== Salmo salar TCPB T-complex protein 1 subunit beta [B5X2M8] ==

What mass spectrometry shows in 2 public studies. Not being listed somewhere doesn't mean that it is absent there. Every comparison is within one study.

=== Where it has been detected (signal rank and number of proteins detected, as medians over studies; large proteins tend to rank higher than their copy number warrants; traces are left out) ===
- pituitary gland | #160 of 9400 (1 study)
- telencephalon | #240 of 9700 (1 study)
- medulla oblongata | #270 of 9100 (1 study)
- cerebellum | #300 of 9300 (1 study)
- optic tectum | #330 of 9400 (1 study)
- skin mucus | #240 of 860 (1 study)